**Chlorocebus sabaeus CSRP1 Cysteine and glycine rich protein 1**

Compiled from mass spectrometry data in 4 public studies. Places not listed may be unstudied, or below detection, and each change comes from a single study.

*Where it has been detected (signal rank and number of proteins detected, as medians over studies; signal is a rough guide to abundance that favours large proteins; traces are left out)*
COS-7 cells — #450 of 7900 (1 study)
Vero E6 cells (Chlorocebus sabaeus with Severe acute respiratory syndrome coronavirus 2) — #1700 of 4300 (3 studies, 1000 to 1900)
Vero E6 cells — #2200 of 6100 (1 study)